# Probable calcium-binding protein CML16 (CML16) in Oryza sativa

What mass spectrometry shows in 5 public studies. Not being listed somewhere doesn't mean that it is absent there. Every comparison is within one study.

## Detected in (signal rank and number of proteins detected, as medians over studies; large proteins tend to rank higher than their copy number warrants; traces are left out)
leaf  no. 650 of 4500 (2 studies, 450 to 850)
cultured cells  no. 1200 of 1900 (1 study)
seedling  no. 1800 of 4200 (1 study)
seed  no. 3100 of 6000 (1 study)

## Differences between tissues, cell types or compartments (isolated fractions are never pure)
Oryza sativa | seed vs leaf | 2.8× higher (n=3)